Arabidopsis thaliana OCT5 (Organic cation/carnitine transporter 5)

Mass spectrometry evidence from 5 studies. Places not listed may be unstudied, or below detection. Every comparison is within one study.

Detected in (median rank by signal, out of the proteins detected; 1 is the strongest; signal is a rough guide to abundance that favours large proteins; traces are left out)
* root	#3500 of 7600 (3 studies, 3100 to 3800)

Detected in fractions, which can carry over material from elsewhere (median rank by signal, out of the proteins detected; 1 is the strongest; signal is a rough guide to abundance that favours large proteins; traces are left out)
* root, plasma membrane	#770 of 4800 (1 study)

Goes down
* roots of 11-day-old Arabidopsis thaliana seedlings; 10 mM KNO3 vs 1 mM KNO3, in Col-0 wild type: 2.9-fold (n=4)
* roots of 11-day-old Arabidopsis thaliana seedlings; 10 mM KNO3 vs 1 mM KNO3, in anac mutant: 3.3-fold (n=3)

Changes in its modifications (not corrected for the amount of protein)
* K270 ubiquitination (K-ε-GG) (Q9SAK7): 10-day-old Arabidopsis thaliana seedlings; dexamethasone (10 µM, 6 h, VND7 induction) vs mock, in VND7-VP16-GR line: 1.7-fold higher (n=4)